== Homo sapiens CD160 (CD160 antigen) ==

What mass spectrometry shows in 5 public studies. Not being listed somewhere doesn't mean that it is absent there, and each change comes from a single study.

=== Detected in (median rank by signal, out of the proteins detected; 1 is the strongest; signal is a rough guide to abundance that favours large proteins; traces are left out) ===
- urine [rank 650 of 1500 (5 studies, 490 to 910)]

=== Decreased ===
- urine of adult people | CKD stage 5 vs healthy controls | 3.6-fold (n=6)
- urine of people in living kidney transplantation | recipients 4 weeks after transplantation vs donors before transplantation | 2.4-fold (n=23)